Pseudomonas aeruginosa gltP Probable proton/glutamate-aspartate symporter

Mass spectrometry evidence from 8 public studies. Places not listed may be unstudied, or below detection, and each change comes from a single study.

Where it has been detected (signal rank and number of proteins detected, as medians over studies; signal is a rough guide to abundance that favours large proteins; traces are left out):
cultured cells (Pseudomonas aeruginosa with Pseudomonas phage phiKZ) — #890 of 3000 (2 studies, 880 to 900)
cultured cells — #1100 of 2800 (5 studies, 820 to 2700)
cultured cells (Pseudomonas aeruginosa with Pseudomonas phage WCHPA-P1) — #1300 of 3400 (1 study)
intracellular in epithelial cells (Pseudomonas aeruginosa with Homo sapiens) — #1900 of 4200 (1 study)

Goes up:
Pseudomonas aeruginosa cultured in LB medium to early stationary phase | oxaborole-resistant mutant 10 vs wild type | 1.6-fold (n=4)
Pseudomonas aeruginosa UCBPP-PA14 cells in MOPS minimal medium | nutrient-replete growth vs 48 h nitrogen starvation | quantified only in Nutrient replete (n=4)

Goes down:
Pseudomonas aeruginosa clinical isolate LESB58 grown in cation-adjusted Mueller-Hinton broth | hydrogen peroxide (2 h) vs untreated 2 h control | 1.6-fold (n=4)
Pseudomonas aeruginosa cultured in LB medium to early stationary phase | oxaborole-resistant mutant 7 vs wild type | 1.5-fold (n=4)